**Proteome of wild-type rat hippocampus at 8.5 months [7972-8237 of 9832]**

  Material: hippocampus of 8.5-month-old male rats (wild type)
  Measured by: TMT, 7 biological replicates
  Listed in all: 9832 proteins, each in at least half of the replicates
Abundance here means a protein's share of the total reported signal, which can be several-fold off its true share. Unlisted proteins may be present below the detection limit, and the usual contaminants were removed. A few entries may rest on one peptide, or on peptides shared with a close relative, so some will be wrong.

| gene | protein id | protein | share (ppm) |
| --- | --- | --- | --- |
| Steep1 | D4A067 | STING ER exit protein | 2.6 |
| Rere | Q62901 | Arginine-glutamic acid dipeptide repeats protein | 2.6 |
| Rad54b | F1LYB7 | RAD54 homolog B | 2.6 |
| Ankrd26 | M0R3T8 | Ankyrin repeat domain containing 26 | 2.6 |
| Pomt2 | Q14U74 | Dolichyl-phosphate-mannose--protein mannosyltransferase | 2.6 |
| Afg2a | A0A0G2K0I1 | AFG2 AAA ATPase homolog A | 2.6 |
| Ctdspl2 | F1M9C7 | CTD small phosphatase like 2 | 2.6 |
| Ogn | D3ZVB7 | Mimecan | 2.6 |
| Smug1 | Q811Q1 | Single-strand selective monofunctional uracil-DNA glycosylase | 2.6 |
| Zfp790 | D4A8J5 | Zinc finger protein 420-like | 2.6 |
| Taz | Q4KLG6 |  | 2.6 |
| Ccnd1 | P39948 | G1/S-specific cyclin-D1 | 2.6 |
| C7 | A0A0G2K7X7 |  | 2.6 |
| Pole3 | Q642A5 | DNA polymerase epsilon subunit 3 | 2.6 |
| Gtf2h4 | Q6MG20 | General transcription factor IIH subunit 4 | 2.6 |
| Kcnh2 | O08962 | Voltage-gated inwardly rectifying potassium channel KCNH2 | 2.6 |
| Pcdhga2 | D3Z8Y3 |  | 2.6 |
| LOC103694120 | D4AEN4 |  | 2.6 |
| Sorbs1 | F1M866 | Sorbin and SH3 domain containing 1 | 2.6 |
| Nap1l3 | Q924R9 | Nucleosome assembly protein 1-like 3 | 2.6 |
| Adprm | Q5M886 | Manganese-dependent ADP-ribose/CDP-alcohol diphosphatase | 2.6 |
| Mphosph9 | D3Z9C8 |  | 2.6 |
| Tnks2 | D3ZRP5 | Tankyrase 2 | 2.6 |
| Alg9 | D3ZCW5 | Mannosyltransferase | 2.6 |
| Sh3d19 | D3Z8S0 | SH3 domain containing 19 | 2.6 |
| Sgcd | F1LYS7 | Sarcoglycan, delta | 2.6 |
| Gtf3c4 | D3ZD80 | General transcription factor IIIC subunit 4 | 2.6 |
| Nell1 | Q62919 | Protein kinase C-binding protein NELL1 | 2.6 |
| Kif2b | Q5XI51 | Kinesin-like protein KIF2B | 2.6 |
| Adat3 | Q561R2 | Probable inactive tRNA-specific adenosine deaminase-like protein 3 | 2.6 |
| Ntsr2 | M0RD53 | Neurotensin receptor 2 | 2.6 |
| Kcnh3 | O89047 | Voltage-gated inwardly rectifying potassium channel KCNH3 | 2.6 |
| Cxcl11 | Q7TNL0 | C-X-C motif chemokine | 2.6 |
| Pcnt | D3ZMY8 | Pericentrin | 2.6 |
| Cdk5r2 | F1M491 | Cyclin-dependent kinase 5 regulatory subunit 2 | 2.6 |
| Kat2a | D4ACX5 | Histone acetyltransferase | 2.6 |
| Dcbld2 | Q91ZV2 | Discoidin, CUB and LCCL domain-containing protein 2 | 2.6 |
| Fndc10 | D4A2Q0 | Fibronectin type III domain-containing protein 10 | 2.6 |
| Pcdhga11 | E9PT16 |  | 2.6 |
| Pdcd2 | P47816 | Programmed cell death protein 2 | 2.6 |
| Sgk3 | M0R582 | Serine/threonine-protein kinase Sgk3 | 2.6 |
| Znf143 | Q5XIU2 | Zinc finger protein 143 | 2.6 |
| Bbs9 | A0A1B0GWY0 | Bardet-Biedl syndrome 9 | 2.5 |
| Slc39a12 | D4A8R5 | Zinc transporter ZIP12 | 2.5 |
| Mrpl33 | D4ABL7 | Large ribosomal subunit protein bL33m | 2.5 |
| Rgn | Q03336 | Regucalcin | 2.5 |
| Tefm | A0A0G2JYK4 | Transcription elongation factor, mitochondrial | 2.5 |
| Camk2n2 | Q9Z2N6 | Calcium/calmodulin-dependent protein kinase II inhibitor 2 | 2.5 |
| Fam167b | M0R8L1 | Family with sequence similarity 167, member B | 2.5 |
| Dhcr24 | Q5BQE6 | Delta(24)-sterol reductase | 2.5 |
| Gemin4 | F1LWL5 | Gem (nuclear organelle) associated protein 4 | 2.5 |
| Uba7 | A0A0G2K735 | Ubiquitin-like modifier activating enzyme 7 | 2.5 |
| Vezf1 | F1M8R0 | Vascular endothelial zinc finger 1 | 2.5 |
| Polq | D4A628 | DNA polymerase theta | 2.5 |
| Pak1ip1 | Q32PZ0 |  | 2.5 |
| Ntrk1 | P35739 | High affinity nerve growth factor receptor | 2.5 |
| Mmtag2 | Q5M9I6 | Multiple myeloma tumor-associated protein 2 homolog | 2.5 |
| Scamp2 | Q5U2U4 | Secretory carrier-associated membrane protein | 2.5 |
| Fanci | D3Z840 | FA complementation group I | 2.5 |
| Cfap184 | D3Z9F2 | Coiled-coil domain containing 96 | 2.5 |
| Ube2j2 | Q6AYB7 | Ubiquitin-conjugating enzyme E2 J2 | 2.5 |
| Dock9 | F1LSM8 | Dedicator of cytokinesis 9 | 2.5 |
| Rcl1 | G3V7Z1 | RNA 3'-terminal phosphate cyclase-like protein | 2.5 |
| Tlr8 | A5H300 | Toll-like receptor 8 | 2.5 |
| Tinag | A0A0G2KAE5 |  | 2.5 |
| Selenok | P59798 | Selenoprotein K | 2.5 |
| Matn2 | F1LXS3 | Matrilin 2 | 2.5 |
| Icam2 | Q6AXM6 | Intercellular adhesion molecule 2 | 2.5 |
| Chrna7 | A0A0G2K5T5 | Neuronal acetylcholine receptor subunit alpha-7 | 2.5 |
| Nr4a2 | A0A0G2JSV4 | Nuclear receptor subfamily 4 group A member 2 | 2.5 |
| Mllt1 | M0R462 | MLLT1, super elongation complex subunit | 2.5 |
| Dusp26 | Q5FVI9 | Dual specificity protein phosphatase 26 | 2.5 |
| Lig1 | F1M8E6 | DNA ligase | 2.5 |
| Rchy1 | Q5XIE4 |  | 2.5 |
| LOC100911725 | F7FKL9 |  | 2.5 |
| C1h11orf98 | D4AAM1 | Similar to human chromosome 11 open reading frame 98 | 2.5 |
| Arhgap42 | F1M2Q1 | Rho GTPase activating protein 42 | 2.5 |
| Cep43 | Q4V7C1 | Centrosomal protein 43 | 2.5 |
| Parm1 | F1LQ50 | Prostate androgen-regulated mucin-like protein 1 | 2.5 |
| Med10 | D4A7K6 | Mediator of RNA polymerase II transcription subunit 10 | 2.5 |
| Cradd | D3ZB14 |  | 2.5 |
| Fgl2 | G3V7P2 | Fibrinogen-like 2 | 2.5 |
| Lgals8 | Q62665 | Galectin-8 | 2.5 |
| Insc | A0A0G2K843 | INSC, spindle orientation adaptor protein | 2.5 |
| Hhipl2 | D4A700 | HHIP like 2 | 2.5 |
| Dmap1 | Q568Y6 | DNA methyltransferase 1-associated protein 1 | 2.5 |
| Spire2 | G3V870 | Spire-type actin nucleation factor 2 | 2.5 |
| Kif16b | D3ZFN9 | Kinesin-like protein KIF16B | 2.4 |
| Asphd1 | D3ZWE1 | Aspartate beta-hydroxylase domain containing 1 | 2.4 |
| Nxt1 | B2RZ65 | NTF2-related export protein | 2.4 |
| Lsr | Q9WU74 | Lipolysis-stimulated lipoprotein receptor | 2.4 |
| Smc1b | D3ZE73 | Structural maintenance of chromosomes protein | 2.4 |
| Mocs2 | Q6AY59 | Molybdopterin synthase catalytic subunit | 2.4 |
| Znhit2 | B5DEI7 | Zinc finger, HIT domain containing 2 (Predicted) | 2.4 |
| Cxhxorf38 | B1WBZ6 | RGD1565685 protein | 2.4 |
| Krr1 | A1A5R3 |  | 2.4 |
| Med20 | A0A0G2JXV5 | Mediator of RNA polymerase II transcription subunit 20 | 2.4 |
| Asic2 | Q62962 | Acid-sensing ion channel 2 | 2.4 |
| Rhbdd3 | Q642B3 | Rhomboid domain-containing protein 3 | 2.4 |
| Shank2 | Q9QX74 | SH3 and multiple ankyrin repeat domains protein 2 | 2.4 |
| Kcns2 | Q9ER26 | Delayed-rectifier potassium channel regulatory subunit KCNS2 | 2.4 |
| Ift46 | Q6AXQ9 | Intraflagellar transport protein 46 homolog | 2.4 |
| Rpp40 | Q5BK64 | Ribonuclease P protein subunit p40 | 2.4 |
| Sharpin | Q9EQL9 | Sharpin | 2.4 |
| Lrrc24 | A0JPN8 | Leucine-rich repeat-containing protein 24 | 2.4 |
| Rgp1 | D4A196 | RGP1 homolog, RAB6A GEF complex partner 1 | 2.4 |
| Orc4 | Q6P9Z8 | Origin recognition complex subunit 4 | 2.4 |
| Zdhhc25 | Q2TGI4 | Palmitoyltransferase | 2.4 |
| Raver2 | D3ZD78 | Ribonucleoprotein, PTB-binding 2 | 2.4 |
| Smim26 | D4ABV0 | Small integral membrane protein 26 | 2.4 |
| Pus1 | Q4KM92 | Pseudouridylate synthase 1 homolog | 2.4 |
| Haghl | D4A2F7 | Hydroxyacylglutathione hydrolase-like | 2.4 |
| Tcaim | P0DKR2 | T-cell activation inhibitor, mitochondrial | 2.4 |
| Slc66a2 | Q5M880 | Solute carrier family 66 member 2 | 2.4 |
| Cyp4v2 | A2RRT9 | Cytochrome P450 4V2 | 2.4 |
| Irak4 | D4A7K4 | Interleukin-1 receptor-associated kinase 4 | 2.4 |
| Ngb | A0A0G2JSL1 | Neuroglobin | 2.4 |
| Serpinf1 | Q80ZA3 | Serine (Or cysteine) peptidase inhibitor, clade F, member 1 | 2.4 |
| Lmf1 | D3ZF16 | Lipase maturation factor | 2.4 |
| Elp4-ps1 | F1M7K9 | Elongator complex protein 4 | 2.4 |
| Trpm2 | E9PTA2 | Transient receptor potential cation channel subfamily M member 2 | 2.4 |
| Gnb3 | P52287 | Guanine nucleotide-binding protein G(I)/G(S)/G(T) subunit beta-3 | 2.4 |
| Mpeg1 | Q9WV57 | Macrophage-expressed gene 1 protein | 2.4 |
| Ubb | P0CG51 | Polyubiquitin-B | 2.4 |
| Sp4 | Q63158 |  | 2.4 |
| Cacng7 | P62957 | Voltage-dependent calcium channel gamma-7 subunit | 2.4 |
| Npvf | Q9ESQ9 | Pro-FMRFamide-related neuropeptide VF | 2.4 |
| Celsr1 | F1MAS4 | Cadherin EGF LAG seven-pass G-type receptor 1 | 2.4 |
| Tor1b | Q2M2S1 |  | 2.4 |
| Vegfa | A0A0G2K6Z7 |  | 2.4 |
| Rnaseh2b | Q5XI96 | Ribonuclease H2 subunit B | 2.4 |
| Vstm2l | D3ZDJ6 |  | 2.4 |
| Dync2i1 | D3ZYV1 | Cytoplasmic dynein 2 intermediate chain 1 | 2.4 |
| Macir | D3ZPS9 | Macrophage immunometabolism regulator | 2.4 |
| Ints15 | F1M0G5 | Integrator complex subunit 15 | 2.4 |
| Fhl3 | D3ZPF0 | Four and a half LIM domains 3 | 2.4 |
| Kcnt1 | Q9Z258 | Potassium channel subfamily T member 1 | 2.4 |
| Casp1 | F1LQZ4 | Caspase 1 | 2.3 |
| Ndc1 | Q6AXN4 | Nucleoporin NDC1 | 2.3 |
| Elovl5 | Q920L7 | Very long chain fatty acid elongase 5 | 2.3 |
| Kera | D3ZVD7 | Keratocan | 2.3 |
| Tmem198 | D3ZHB8 | Transmembrane protein 198 | 2.3 |
| Taf5 | D3ZH66 | Transcription initiation factor TFIID subunit 5 | 2.3 |
| Crim1 | D4AEK3 | Cysteine-rich motor neuron 1 protein | 2.3 |
| B3galt5 | D4AB20 | Hexosyltransferase | 2.3 |
| Itgb1bp1 | B5DFL3 |  | 2.3 |
| Slc6a20 | F1LZT7 |  | 2.3 |
| Rcan2 | Q8CH27 | Calcipressin-2 | 2.3 |
| Syf2 | Q4QRB2 | Pre-mRNA-splicing factor SYF2 | 2.3 |
| Mtnap1 | Q4FZS5 | Hypothetical LOC287798 | 2.3 |
| Skap2 | Q920G0 | Src kinase-associated phosphoprotein 2 | 2.3 |
| Bcl2 | P49950 | Apoptosis regulator Bcl-2 | 2.3 |
| Hcfc2 | Q5RKG2 | Host cell factor 2 | 2.3 |
| Plp2 | Q6P742 | Proteolipid protein 2 | 2.3 |
| Heatr5a | F1LSK5 | HEAT repeat containing 5A | 2.3 |
| Lix1l | Q5PQQ7 | LIX1-like protein | 2.3 |
| Tada2b | B5DFL8 | Transcriptional adapter | 2.3 |
| P2ry1 | P49651 | P2Y purinoceptor 1 | 2.3 |
| Rpusd2 | D4ACD4 | RNA pseudouridine synthase domain containing 2 | 2.3 |
| Gpr180 | A0A096MKB1 | G protein-coupled receptor 180 | 2.3 |
| Mapkbp1 | D3ZSY0 | Mitogen activated protein kinase binding protein 1 | 2.3 |
| Ccnl1 | Q9R1Q2 | Cyclin-L1 | 2.3 |
| Mpped1 | D4A120 | Metallophosphoesterase domain containing 1 | 2.3 |
| Pdzk1 | A0A0G2K8W0 |  | 2.3 |
| Tlr1 | E9PTL5 | Toll-like receptor 1 | 2.3 |
| Pex12 | O88177 | Peroxisome assembly protein 12 | 2.3 |
| Neu3 | Q99PW5 | Sialidase-3 | 2.3 |
| Crtc3 | F1LVL6 | CREB regulated transcription coactivator 3 | 2.3 |
| Cebpg | P26801 | CCAAT/enhancer-binding protein gamma | 2.3 |
| Calhm2 | Q5RJQ8 | Calcium homeostasis modulator protein 2 | 2.3 |
| Gtf2h2 | A0JN27 | General transcription factor IIH subunit 2 | 2.3 |
| Tsr1 | D3ZEM8 | Pre-rRNA-processing protein TSR1 homolog | 2.3 |
| Gal | P10683 | Galanin peptides | 2.3 |
| Cmtm6 | Q7TNZ9 | CKLF-like MARVEL transmembrane domain containing 6 | 2.3 |
| Helb | D4AAN8 | DNA helicase B | 2.3 |
| Neurl1 | A0A096MJM7 | E3 ubiquitin-protein ligase NEURL1 | 2.3 |
| Ca11 | Q811X3 | Carbonic anhydrase-related protein 11 | 2.3 |
| Trpc4ap | B2RYF4 |  | 2.3 |
| Rnaseh2a | Q5U209 | Ribonuclease H2 subunit A | 2.3 |
| Scand1 | D4A6K0 | SCAN domain-containing protein 1 | 2.3 |
| Frs3 | G3V7U7 | Fibroblast growth factor receptor substrate 3 | 2.3 |
| Rpl7l1 | D4A1K2 | Ribosomal protein L7-like 1 | 2.3 |
| Polr3d | Q4FZS9 | RNA polymerase III subunit D | 2.3 |
| Saal1 | A0A0G2JUP9 | Protein SAAL1 | 2.3 |
| Nde1 | Q9ES39 | Nuclear distribution protein nudE homolog 1 | 2.3 |
| Sobp | A7XYI6 | Sine oculis-binding protein homolog | 2.3 |
| Fstl4 | D3ZJ81 | Follistatin-like 4 | 2.2 |
| Pop4 | Q5M882 | Ribonuclease P protein subunit p29 | 2.2 |
| Rundc1 | F1LVT5 | RUN domain containing 1 | 2.2 |
| C15h14orf119 | B0BN25 | Similar to human chromosome 14 open reading frame 119 | 2.2 |
| Egr3 | P43301 | Early growth response protein 3 | 2.2 |
| Timm17b | D4ACA5 | Translocase of inner mitochondrial membrane 17b | 2.2 |
| Marchf6 | F1M1F1 | E3 ubiquitin-protein ligase MARCHF6 | 2.2 |
| Cst6 | Q8VHC1 |  | 2.2 |
| Fbxo33 | D3ZVL5 |  | 2.2 |
| Tgif2lx2 | D3ZEM3 | TGFB-induced factor homeobox 2-like, X-linked 2 | 2.2 |
| Stoml1 | D4A7E9 | Stomatin-like protein 1 | 2.2 |
| Hbq1b | D4A021 |  | 2.2 |
| Med14 | D4A020 | Mediator of RNA polymerase II transcription subunit 14 | 2.2 |
| Adnp2 | A0A0G2JT49 | ADNP homeobox 2 | 2.2 |
| Slx9 | Q5XII4 | SLX9 ribosome biogenesis factor | 2.2 |
| Zfp593 | B2GV37 | Zinc finger protein 593 | 2.2 |
| Tmem200c | M0R5E3 | Transmembrane protein 200C | 2.2 |
| Lum | P51886 | Lumican | 2.2 |
| Ecm1 | Q62894 | Extracellular matrix protein 1 | 2.2 |
| Zfp346 | A0A0G2K7Z1 | Zinc finger protein 346 | 2.2 |
| Zfp318 | F1M0H0 | Zinc finger protein 318 | 2.2 |
| Mroh9 | F1M2I1 | Maestro heat-like repeat family member 9 | 2.2 |
| Car10 | M0R8A5 | Carbonic anhydrase-related protein 10 | 2.2 |
| Golt1b | B0BNB0 | Golgi transport 1B | 2.2 |
| Med31 | D4A7J4 | Mediator of RNA polymerase II transcription subunit 31 | 2.2 |
| Tgs1 | P85107 | Trimethylguanosine synthase | 2.2 |
| Sema4g | D4A6G2 | Semaphorin-4G | 2.2 |
| Gpr108 | Q6P6V6 | Protein GPR108 | 2.2 |
| Nrf1 | B1WC04 |  | 2.2 |
| Kif21a | D4A1V5 | Kinesin family member 21A | 2.2 |
| Spint2 | G3V8S0 | Kunitz-type protease inhibitor 2 | 2.2 |
| Atp23 | M0R4I7 | Mitochondrial inner membrane protease ATP23 | 2.2 |
| Or7g29 | D3Z9Y6 | Olfactory receptor | 2.2 |
| Ermard | Q3B8R1 | Endoplasmic reticulum membrane-associated RNA degradation protein | 2.2 |
| Akr1c9 | P23457 | 3-alpha-hydroxysteroid dehydrogenase | 2.2 |
| Bud13 | Q4QQU1 | BUD13 homolog | 2.2 |
| Sfnl1 | Q5EBB0 | Similar to 14-3-3 protein sigma | 2.2 |
| Lrrk1 | D3ZRJ7 | non-specific serine/threonine protein kinase | 2.2 |
| Selenoh | A0A0G2K8K5 | Selenoprotein H | 2.2 |
| Ppp1r3d | D3ZZ26 | Protein phosphatase 1 regulatory subunit | 2.2 |
| Dpf1 | A0A0H2UHS4 | Double PHD fingers 1 | 2.2 |
| Eeig2 | A0A0G2JVH9 | EEIG family member 2 | 2.2 |
| Slc39a3 | Q5U1X7 | Zinc transporter ZIP3 | 2.2 |
| Med12 | A0A096MKF8 | Mediator complex subunit 12 | 2.2 |
| Ank3 | A0A0G2K2B9 | Ankyrin 3 | 2.2 |
| Plpp1 | O08564 | Phospholipid phosphatase 1 | 2.2 |
| Ankrd12 | D3ZCH1 | Ankyrin repeat domain 12 | 2.2 |
| Taf6l | B5DF37 | TAF6-like RNA polymerase II p300/CBP-associated factor-associated factor 65 kDa subunit 6L | 2.2 |
| Ucn | P55090 | Urocortin | 2.2 |
| Znf740 | D4A538 | Zinc finger protein 740 | 2.2 |
| Itpr2 | F1LQR8 | Inositol 1,4,5-trisphosphate receptor | 2.1 |
| Atoh7 | D3ZG53 |  | 2.1 |
| Nfrkb | D4A421 | Nuclear factor related to kappa-B-binding protein | 2.1 |
| Toporsl | M0R3Z0 | RING-type E3 ubiquitin transferase | 2.1 |
| Acsbg2 | A1L1K7 | Long-chain-fatty-acid--CoA ligase ACSBG2 | 2.1 |
| Slc25a15 | A0A0G2K309 | Mitochondrial ornithine transporter 1 | 2.1 |
| Iftap | F1LQ29 | Intraflagellar transport associated protein | 2.1 |
| Dnajc12 | Q925T0 | DnaJ homolog subfamily C member 12 | 2.1 |
| Npy1r | G3V7T1 | Neuropeptide Y receptor type 1 | 2.1 |
| Mdn1 | A0A0G2K9L9 | Midasin | 2.1 |
| Syt16 | A0A0G2K644 | Synaptotagmin 16 | 2.1 |
| Heg1 | F1M9I4 | Heart development protein with EGF-like domains 1 | 2.1 |
| Tor3a | Q5M936 | Torsin-3A | 2.1 |
| Tsr3 | D4A6X9 | 18S rRNA aminocarboxypropyltransferase | 2.1 |
| Ptgs1 | Q63921 | Prostaglandin G/H synthase 1 | 2.1 |
| Cops9 | B5DFN0 | COP9 signalosome complex subunit 9 | 2.1 |
| Lgals9 | Q6P7Q6 |  | 2.1 |
| Rasa4 | D3ZQH9 | RAS p21 protein activator 4 | 2.1 |
| Dnajc1 | F1LVX1 | DnaJ homolog subfamily C member 1 | 2.1 |
| Rims1 | A0A0G2JT77 | Regulating synaptic membrane exocytosis 1 | 2.1 |
| Otx1 | Q63410 | Homeobox protein OTX1 | 2.1 |
| Rpp21 | Q6MFZ6 | Ribonuclease P 21 subunit (Human), isoform CRA_c | 2.1 |
| Lca5 | Q5U2Y9 | Lebercilin | 2.1 |
| Pcdhgb5 | D4ACU2 |  | 2.1 |
| Lypd6 | D3ZTT2 | Ly6/PLAUR domain-containing protein 6 | 2.1 |
| Hat1 | Q5M939 | Histone acetyltransferase type B catalytic subunit | 2.1 |
| Polg2 | D3ZYP7 | DNA polymerase subunit gamma-2 | 2.1 |
| Cebpzos | D3ZL39 | CEBPZ opposite strand | 2.1 |
| Rnf113a1 | Q5PPN1 | Ring finger protein 113A1 | 2.1 |
| Aga | P30919 | N(4)-(Beta-N-acetylglucosaminyl)-L-asparaginase | 2.1 |